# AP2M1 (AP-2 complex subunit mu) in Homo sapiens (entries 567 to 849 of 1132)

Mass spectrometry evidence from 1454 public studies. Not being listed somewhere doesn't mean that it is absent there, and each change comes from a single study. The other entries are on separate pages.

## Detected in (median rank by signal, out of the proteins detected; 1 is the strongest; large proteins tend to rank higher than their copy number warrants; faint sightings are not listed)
• UMRC-2 cells  #900 of 2400 (1 study)
• A549-ACE2 cells (Homo sapiens with Severe acute respiratory syndrome-related coronavirus)  #1400 of 5700 (1 study)
• terminal ileum  #720 of 1500 (1 study)
• RPTEC/TERT1 cells  #1100 of 3300 (2 studies, 860 to 1300)
• SK-N-BE(2)-C cells  #1300 of 4700 (1 study)
• keratinocytes  #1200 of 4100 (6 studies, 500 to 2000)
• MO3.13 cells  #910 of 2400 (2 studies, 650 to 1200)
• DKFZ-BT66 cells  #1400 of 5700 (1 study)
• AsPC-1 cells  #1200 of 4000 (3 studies, 700 to 1400)
• right ventricle myocardium  #950 of 2600 (1 study)
• GP2d cells  #1500 of 6200 (1 study)
• HMy2.C1R cells  #1600 of 7700 (1 study)
• trophectoderm stem cells  #1000 of 3000 (1 study)
• SW480 and SW620 cells  #1100 of 3700 (1 study)
• VM-Cub-1 cells  #920 of 2400 (1 study)
• pancreatic stellate cells  #960 of 2600 (2 studies, 720 to 1200)
• OCI-AML2 cells  #1500 of 6100 (1 study)
• Flp-In T-REx 293 cells  #1700 of 8300 (1 study)
• bronchoalveolar lavage fluid  #1100 of 3200 (2 studies, 920 to 1200)
• left ventricle  #1300 of 5000 (5 studies, 1200 to 2500)
• B cells  #1300 of 4400 (2 studies, 1200 to 1300)
• HaCaT cells  #1300 of 4900 (6 studies, 790 to 1400)
• T24 cells  #1300 of 4400 (4 studies, 590 to 1400)
• Caki-1 cells  #920 of 2300 (2 studies, 670 to 1200)
• SD-1 cells  #1400 of 5700 (1 study)
• bone marrow plasma cells  #1300 of 4900 (2 studies, 1200 to 1500)
• KCNR cells  #1800 of 8700 (1 study)
• PEO1 cells  #1500 of 6300 (1 study)
• epithelium overlying fibroblastic foci  #960 of 2500 (1 study)
• NT2-D1 cells  #1300 of 4800 (1 study)
• tear fluid  #1100 of 3000 (5 studies, 880 to 1200)
• proximal colon  #760 of 1600 (1 study)
• CD8+ T cell clones  #1000 of 2800 (1 study)
• DKFZ-BT40 cells  #1500 of 5600 (1 study)
• B-ALL cells  #820 of 1800 (1 study)
• distal colon  #770 of 1600 (1 study)
• HaCaT cells (Homo sapiens with Human alphaherpesvirus 1)  #1500 of 5800 (1 study)
• activated CD4+ T cells  #1100 of 3400 (1 study)
• circulating osteoprogenitor cells  #1000 of 2900 (1 study)
• THP-1 cells  #1300 of 4400 (17 studies, middle half 1000 to 1400)
• A549-ACE2 cells  #1500 of 5700 (3 studies, 540 to 1700)
• 92-1 cells  #1100 of 2900 (1 study)
• RCC4 cells  #1500 of 6300 (1 study)
• liver microtissues  #710 of 1300 (1 study)
• A549-ACE2 cells (Homo sapiens with Severe acute respiratory syndrome coronavirus 2)  #1500 of 5700 (3 studies, 620 to 1700)
• UPMD2 cells  #1100 of 3200 (1 study)
• subcutaneous adipose tissue  #1200 of 3900 (3 studies, 700 to 1200)
• PANC-1 and stellate cell co-culture  #920 of 2200 (1 study)
• RH36 cells  #1300 of 4300 (1 study)
• HEL92.1.7 cells  #1500 of 5800 (1 study)
• SW48 cells  #1100 of 3400 (1 study)
• skin-derived mast cells  #1300 of 4100 (1 study)
• bronchial epithelial cells (Homo sapiens with Severe acute respiratory syndrome-related coronavirus)  #1500 of 5400 (1 study)
• aortic valve  #1200 of 3800 (1 study)
• pancreatic duct-like organoids  #1400 of 5200 (2 studies, 1100 to 1800)
• NCI-H23 cells  #1500 of 5400 (2 studies, 1400 to 1500)
• HUVEC-CS cells  #1500 of 5900 (1 study)
• ReN-derived astrocytes  #960 of 2300 (1 study)
• kidney organoids  #1200 of 3800 (2 studies, 1100 to 1300)
• Huh7 xenograft tumor (Homo sapiens with Mus musculus)  #1300 of 4400 (1 study)
• SIG-M5 cells  #1500 of 5800 (1 study)
• OCI-AML5 cells  #1500 of 5900 (1 study)
• skin organoid epidermis  #1700 of 7100 (1 study)
• HepG2 cells  #1600 of 6000 (20 studies, middle half 1000 to 1800)
• Caco-2 cells (Homo sapiens with Severe acute respiratory syndrome coronavirus 2)  #1400 of 5100 (4 studies, 430 to 1700)
• uterosacral ligament  #600 of 870 (1 study)
• mammary xenograft tumor (Homo sapiens with Mus musculus)  #1800 of 8100 (1 study)
• OCI cells  #1100 of 2900 (1 study)
• KBM-7 cells  #1800 of 7500 (1 study)
• iPS cells  #1200 of 3400 (5 studies, 970 to 1300)
• intervertebral disc (Homo sapiens with Mycobacterium tuberculosis)  #770 of 1400 (1 study)
• LS174T cells  #1400 of 4700 (2 studies, 1200 to 1700)
• right atrial appendage  #1300 of 3900 (1 study)
• U937 cells  #1600 of 5800 (5 studies, 930 to 2200)
• pancreas  #1400 of 4500 (5 studies, 1100 to 2000)
• gingival epithelial cells  #700 of 1100 (1 study)
• colon organoids  #1200 of 3300 (3 studies, 1100 to 1600)
• PL-21 cells  #1600 of 5700 (1 study)
• ML-2 cells  #1600 of 5800 (1 study)
• AML cells  #1600 of 5800 (4 studies, 1400 to 2200)
• K029A cells  #1700 of 6600 (1 study)
• OE33 cells  #1400 of 4600 (2 studies, 1400 to 1500)
• rectal cancer  #1300 of 4000 (1 study)
• OECM-1 cells  #1700 of 6700 (1 study)
• LNCaP-abl cells  #910 of 1900 (1 study)
• colorectal tumor  #1300 of 4000 (5 studies, 540 to 1500)
• drain fluid  #810 of 1500 (1 study)
• HepAD38 cells  #1400 of 4400 (1 study)
• SKM-1 cells  #1600 of 6000 (1 study)
• ileum  #1300 of 3500 (1 study)
• thyroid  #930 of 1900 (2 studies, 550 to 1300)
• WaGa cells (Homo sapiens with Merkel cell polyomavirus)  #1400 of 4200 (1 study)
• A375R cells  #1600 of 5600 (1 study)
• SK-N-SH cells  #1200 of 3300 (1 study)
• visceral adipose tissue  #1000 of 2400 (2 studies, 900 to 1200)
• hCMEC/D3 cells  #1600 of 5500 (2 studies, 1000 to 2100)
• VL-17A cells  #1700 of 6100 (1 study)
• induced regulatory T cells  #1300 of 3500 (1 study)
• hepatocyte spheroids  #1200 of 3200 (3 studies, 1100 to 1500)
• bronchial epithelial cells (Homo sapiens with Severe acute respiratory syndrome coronavirus 2)  #1600 of 5400 (1 study)
• A431/CCKBR cells  #1300 of 3500 (1 study)
• pancreatic tumor stroma  #940 of 1900 (1 study)
• germinal vesicle oocytes  #1700 of 6000 (1 study)
• SGBS preadipocytes  #1100 of 2600 (1 study)
• BT12 cells  #1000 of 2400 (1 study)
• OCI-AML3 cells  #1500 of 5100 (2 studies, 1300 to 1800)
• teratoma  #1300 of 3400 (1 study)
• LS1034 cells  #1900 of 7900 (1 study)
• WM-266-4 cells  #1100 of 2500 (1 study)
• colon cancer cells  #1700 of 6100 (1 study)
• amnion  #1000 of 2100 (1 study)
• ECRF24 cells  #1300 of 3300 (1 study)
• peripheral blood leukemia cells  #1600 of 5600 (3 studies, 1000 to 1700)
• jejunal enterocytes  #1700 of 6200 (1 study)
• ChiPS4 cells  #1400 of 3900 (1 study)
• SeAx cells  #1300 of 3500 (1 study)
• MKN45 cells  #1100 of 2400 (1 study)
• oocytes  #960 of 1900 (1 study)
• sperm  #1400 of 4000 (7 studies, 1100 to 1900)
• OV231 cells  #1900 of 7200 (1 study)
• T cells  #1300 of 3700 (7 studies, 620 to 2100)
• ACHN cells  #1300 of 3400 (1 study)
• PeTa cells  #1300 of 3700 (1 study)
• thymus  #1200 of 3100 (1 study)
• JeKo-1 cells  #1600 of 5500 (1 study)
• HEK293T cells  #1600 of 5300 (43 studies, middle half 1200 to 1900)
• RPMI-8226 cells  #1700 of 6200 (2 studies, 1200 to 2300)
• colon submucosa/wall  #1200 of 3000 (1 study)
• CD34+ bone marrow cells  #1400 of 4100 (1 study)
• amniotic fluid cells  #1200 of 2700 (1 study)
• colorectal adenoma  #1600 of 5200 (2 studies, 1500 to 1700)
• intervertebral disc  #830 of 1400 (1 study)
• NB4 cells  #1600 of 4900 (2 studies)
• CD8+ T cells  #1200 of 2600 (3 studies, 940 to 1500)
• SK-HEP-1 cells  #1400 of 3600 (1 study)
• KMS-34 cells  #1500 of 4700 (1 study)
• regulatory T cells  #1300 of 3100 (1 study)
• HFE cells  #930 of 1700 (1 study)
• intestinal epithelial cell monolayers  #1700 of 5500 (1 study)
• skeletal muscle  #1300 of 3000 (7 studies, 660 to 3100)
• HEL cells  #1700 of 5500 (1 study)
• low-density neutrophils  #1300 of 3200 (1 study)
• PL45 cells  #1200 of 2500 (1 study)
• acute myeloid leukemia cells  #1500 of 4300 (1 study)
• honeycomb cyst airway  #1400 of 3500 (1 study)
• HPAC cells  #1100 of 2400 (3 studies, 720 to 1400)
• Hs68 cells  #790 of 1200 (1 study)
• cortical neurons  #1100 of 2200 (1 study)
• HK-2 cells (Homo sapiens with Severe acute respiratory syndrome coronavirus 2)  #1500 of 4300 (1 study)
• SK-N-SH cells (Homo sapiens with Japanese encephalitis virus)  #1300 of 3200 (1 study)
• NUGC cells  #1100 of 2200 (1 study)
• iPSC-derived podocytes  #1400 of 3400 (1 study)
• CCRF-CEM cells  #1400 of 3600 (1 study)
• conventional CD4+ T cells  #1300 of 3000 (1 study)
• pancreatic tumor epithelium  #1300 of 3200 (1 study)
• CHLA-266 cells  #1200 of 2700 (1 study)
• PEER cells  #1400 of 3400 (1 study)
• SW1463 cells  #2200 of 8600 (1 study)
• LOUCY cells  #1400 of 3600 (1 study)
• HSB-2 cells  #1400 of 3300 (1 study)
• HepaRG cells  #1100 of 2200 (3 studies, 810 to 1300)
• lymphoblastoid cells  #1400 of 3600 (2 studies, 1400 to 1500)
• adrenal medulla  #1200 of 2400 (1 study)
• C3A cells  #1400 of 3400 (1 study)
• SK-N-SH cells (Homo sapiens with West Nile virus)  #1400 of 3200 (1 study)
• H1975 cells  #1300 of 3000 (1 study)
• HCC1937 cells  #1600 of 4100 (1 study)
• epidermis of skin equivalent  #1500 of 3700 (1 study)
• 2-cell embryo  #1900 of 6100 (1 study)
• medulla oblongata  #1300 of 2900 (1 study)
• HPDE cells  #1200 of 2500 (1 study)
• seminal vesicle  #1000 of 1800 (1 study)
• jejunal mucosa  #2000 of 6400 (1 study)
• air-liquid interface bronchial epithelial cultures (Homo sapiens with Rhinovirus C)  #1100 of 1900 (1 study)
• small airway  #1300 of 2600 (1 study)
• RC-K8 cells  #2200 of 7800 (1 study)
• HGEK-16 gingival keratinocytes (Homo sapiens with Aggregatibacter actinomycetemcomitans)  #1400 of 3300 (1 study)
• SUIT-2 cells  #1200 of 2500 (1 study)
• prostate  #1300 of 2500 (3 studies, 910 to 1600)
• MOLT-16 cells  #1400 of 3400 (1 study)
• blood serum  #910 of 1300 (1 study)
• lymph node  #1100 of 2000 (1 study)
• CFPAC-1 cells  #1200 of 2300 (1 study)
• interventricular septum  #1800 of 5400 (1 study)
• PLB-985 cells  #1900 of 5900 (1 study)
• intrahepatic cholangiocarcinoma cell lines  #1300 of 2700 (1 study)
• myocardium  #1300 of 2800 (1 study)
• Capan-2 cells  #1200 of 2400 (3 studies, 780 to 1500)
• OMM2.5 cells  #1500 of 3400 (1 study)
• NIH:OVCAR-3 cells  #1800 of 4900 (1 study)
• carotid artery  #1200 of 2200 (1 study)
• RT-112 cells  #1300 of 2600 (1 study)
• CD3+ T cells  #1400 of 3100 (1 study)
• P12-ICHIKAWA cells  #1500 of 3300 (1 study)
• H292 cells  #1000 of 1700 (1 study)
• LN-18 cells  #1200 of 2300 (1 study)
• tumor interstitial fluid  #1200 of 2200 (1 study)
• muscle-tendon tissue  #1400 of 3000 (1 study)
• alveoli  #970 of 1400 (1 study)
• neural stem cell spheroids  #1300 of 2600 (1 study)
• uterine fluid  #1300 of 2400 (1 study)
• anus  #1300 of 2600 (1 study)
• Ramos cells  #1800 of 4500 (5 studies, 1300 to 1900)
• Hs 766T cells  #1300 of 2400 (2 studies)
• naive B cells  #1500 of 3300 (2 studies, 1200 to 1900)
• 451Lu cells  #1700 of 4000 (1 study)
• LN-229 cells  #1400 of 2900 (1 study)
• diffuse intrinsic pontine glioma cells  #1400 of 2600 (1 study)
• AMO-1 cells  #1700 of 3900 (2 studies, 1100 to 2300)
• HGEK-16 gingival keratinocytes (Homo sapiens with Aggregatibacter aphrophilus with Aggregatibacter actinomycetemcomitans)  #1600 of 3300 (1 study)
• SU-DIPGXIII cells  #1400 of 2600 (1 study)
• adipose tissue mast cells  #1500 of 3000 (1 study)
• thrombus  #1300 of 2300 (1 study)
• HGEK-16 gingival keratinocytes  #1500 of 3100 (1 study)
• SUP-T1 cells  #1500 of 3100 (1 study)
• IMR-32 cells  #1600 of 3200 (1 study)
• triple-negative breast cancer cells  #1300 of 2300 (1 study)
• HGEK-16 gingival keratinocytes (Homo sapiens with Aggregatibacter aphrophilus)  #1600 of 3300 (1 study)
• tonsil  #1700 of 3600 (2 studies, 1300 to 2000)
• blastocyst  #2100 of 5800 (1 study)
• HCA2 fibroblasts  #1200 of 2000 (1 study)
• chronic lymphocytic leukemia cells  #1700 of 3800 (3 studies, 1500 to 1900)
• ALL-SIL cells  #1600 of 3300 (1 study)
• Expi293F cells  #1700 of 3400 (1 study)
• 1411H cells  #1300 of 2100 (1 study)
• stem cell-derived islets  #2000 of 4700 (1 study)
• LUHMES cells  #2000 of 4700 (2 studies, 1900 to 2000)
• SEM cells  #2600 of 8100 (1 study)
• H1688 cells  #1300 of 2200 (1 study)
• HSC-6 cells  #1600 of 3200 (1 study)
• skin mast cells  #1600 of 2900 (1 study)
• H4 neuroglioma cells  #1700 of 3500 (1 study)
• umbilical cord blood  #1400 of 2200 (1 study)
• HPB-ALL cells  #1700 of 3200 (1 study)
• naive pluripotent stem cells  #1900 of 4300 (1 study)
• cultured breast cell line  #2500 of 6900 (1 study)
• bone marrow leukemic blasts  #1400 of 2200 (1 study)
• BxPC-3 cells  #1700 of 3300 (3 studies, 1100 to 1800)
• jejunal enteroids  #2400 of 6700 (1 study)
• peripheral blood leukocytes  #1900 of 4100 (1 study)
• EBC-1 cells  #2600 of 7100 (1 study)
• epithelial cells  #1600 of 2900 (1 study)
• ACH-3P cells  #1600 of 2600 (1 study)
• MDA-MB-415 cells  #2000 of 4000 (1 study)
• ABC-1 cells  #1800 of 3300 (1 study)
• urine  #1500 of 2300 (1 study)
• MKL-1 cells (Homo sapiens with Merkel cell polyomavirus)  #2000 of 3900 (1 study)
• intestine  #1500 of 2200 (1 study)
• RERF-LC-KJ cells  #1800 of 3300 (1 study)
• alveolar type 2 epithelial cells  #1700 of 2600 (1 study)
• esophageal epithelium  #1600 of 2500 (1 study)
• SCC61 cells  #1900 of 3300 (1 study)
• Huh-7 Lunet cells  #1700 of 2700 (1 study)
• NLF cells  #2000 of 3600 (1 study)
• mitral valve  #1900 of 3000 (1 study)
• NBL-S cells  #2100 of 3900 (1 study)
• JSQ-3 cells  #2000 of 3300 (1 study)
• endometrium  #2200 of 4000 (1 study)
• BeWo b30 cells  #2500 of 4000 (1 study)
• soleus muscle  #3000 of 4700 (2 studies, 2200 to 3800)

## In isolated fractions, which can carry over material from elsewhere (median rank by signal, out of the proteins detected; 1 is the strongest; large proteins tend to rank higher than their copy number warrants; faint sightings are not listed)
• DOK cells, migrasomes  #17 of 2300 (1 study)
• A549 cells, early endosomes (Homo sapiens with Influenza A virus)  #92 of 7400 (1 study)
• angular gyrus, sarkosyl-insoluble fraction  #120 of 7500 (1 study)
• angular gyrus, Sarkosyl-soluble fraction  #91 of 4000 (1 study)
• ARPE-19 cells, early endosomes  #75 of 2600 (1 study)
• cerebral cortex, synaptoneurosomes  #140 of 5400 (1 study)
• cerebral cortex, microvessels  #160 of 6100 (1 study)
• frontal cortex, high-speed pellet  #78 of 1100 (1 study)
• fetal cortex cerebroids, insoluble extracellular matrix fraction  #120 of 2500 (1 study)
• foreskin fibroblasts, nucleus  #180 of 4500 (1 study)
• IMR-90 cells, insoluble fraction  #230 of 7300 (1 study)
• metastatic melanoma tissue, extracellular vesicles  #240 of 6000 (1 study)
• BJ fibroblasts, protein aggregates  #130 of 1500 (1 study)
• appendix, lysosome-enriched fraction  #160 of 2100 (1 study)
• spinal cord, synaptoneurosomes  #260 of 5500 (1 study)
• RT4 cells, amyloid fraction  #130 of 1300 (1 study)
• SW1353 cells, ribosomes  #71 of 360 (1 study)
• A549 cells, late endosomes (Homo sapiens with Influenza A virus)  #320 of 7200 (1 study)
• fibroblasts, organelles  #310 of 6700 (1 study)
• white matter, extracellular vesicles  #220 of 3500 (1 study)
• fibroblasts, organelles (Homo sapiens with Murine respirovirus)  #320 of 6700 (1 study)
• HIPEC cells, extracellular vesicles  #190 of 2200 (1 study)
• adipocytes, mitochondria  #180 of 2000 (1 study)